## Tb927.10.14530, 19S proteasome non-atpase subunit 8 in Trypanosoma brucei [Tb927.10.14530:mRNA-p1]

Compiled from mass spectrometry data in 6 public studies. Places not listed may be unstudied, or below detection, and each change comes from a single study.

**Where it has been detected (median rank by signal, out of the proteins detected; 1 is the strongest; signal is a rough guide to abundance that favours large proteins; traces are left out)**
  bloodstream form	rank 670 of 3900 (1 study)
  cultured cells	rank 750 of 3700 (4 studies, 510 to 1300)

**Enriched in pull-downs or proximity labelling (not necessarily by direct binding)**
  anti-HA pull-downs from cytoplasmic extracts of Trypanosoma brucei procyclic cells; HA-EIF4AI DQAD pull-down vs control beads with parental extract: quantified only in EIF4AI DQAD (n=3)